Tc00.1047053508569.90 – RRM domain-containing protein, Trypanosoma cruzi [Q4DHI4]

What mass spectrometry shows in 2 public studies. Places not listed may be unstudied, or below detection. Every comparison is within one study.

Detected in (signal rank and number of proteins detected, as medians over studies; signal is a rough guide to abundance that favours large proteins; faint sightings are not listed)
amastigotes [no. 590 of 4700 (1 study)]
trypomastigotes [no. 680 of 3400 (1 study)]
epimastigotes [no. 1600 of 7500 (1 study)]
cultured cells [no. 1100 of 1900 (1 study)]
cultured cells [no. 1300 of 1900 (1 study)]